SAOUHSC_00617 Uncharacterized protein, Staphylococcus aureus

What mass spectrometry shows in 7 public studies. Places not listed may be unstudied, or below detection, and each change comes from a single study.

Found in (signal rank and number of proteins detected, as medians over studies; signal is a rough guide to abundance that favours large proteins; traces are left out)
  cultured cells	#560 of 1500 (6 studies, 330 to 1100)

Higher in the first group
  stp deletion vs wild type [Staphylococcus aureus cultures exposed to acidic DMEM]: 2.9-fold (n=4)
  TiO2 nanotube surface vs plain 3D-printed titanium surface [Staphylococcus aureus NCTC 8325 bacteria adhered to 3D-printed Ti-6Al-4V ELI surfaces for 8 h]: 3.2-fold (n=3)

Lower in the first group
  ciprofloxacin-resistant vs ciprofloxacin-sensitive strain, both in TSB medium [ciprofloxacin-resistant Staphylococcus aureus (strain NCTC 8325 background) vs ciprofloxacin-sensitive Staphylococcus aureus (strain NCTC 8325 background)]: 1.8-fold (n=3)
  monensin-resistant mutant 1 vs susceptible parent strain [Staphylococcus aureus USA300 JE2 strains grown in Mueller-Hinton broth]: 1.5-fold (n=2)
  monensin-resistant mutant 2 vs susceptible parent strain [Staphylococcus aureus USA300 JE2 strains grown in Mueller-Hinton broth]: 2-fold (n=2)
  monensin-resistant mutant 4 vs susceptible parent strain [Staphylococcus aureus USA300 JE2 strains grown in Mueller-Hinton broth]: 1.8-fold (n=2)
  3.13 µM I16 vs DMSO, exponential phase [Staphylococcus aureus NCTC 8325 cultures in exponential growth phase]: 1.5-fold (n=3)